## VIT_19s0014g01710 (EF-hand domain-containing protein) in Vitis vinifera

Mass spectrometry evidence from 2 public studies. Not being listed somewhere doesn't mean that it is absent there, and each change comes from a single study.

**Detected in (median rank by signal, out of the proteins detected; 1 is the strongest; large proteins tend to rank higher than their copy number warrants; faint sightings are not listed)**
* berry skin (Vitis vinifera with Vitis labrusca): rank 180 of 820 (1 study)
* berry skin: rank 240 of 1000 (1 study)
* berry skin (Vitis vinifera with Vitis berlandieri with Vitis riparia): rank 310 of 1000 (1 study)
* leaf (Vitis vinifera with Grapevine red blotch virus): rank 1300 of 3000 (1 study)
* leaf: rank 1200 of 2900 (1 study)
* leaf petiole (Vitis vinifera with Grapevine red blotch virus): rank 1600 of 4000 (1 study)
* leaf petiole: rank 1600 of 3900 (1 study)
* young leaf: rank 1400 of 2400 (1 study)
* young leaf (Vitis vinifera with Grapevine red blotch virus): rank 1500 of 2400 (1 study)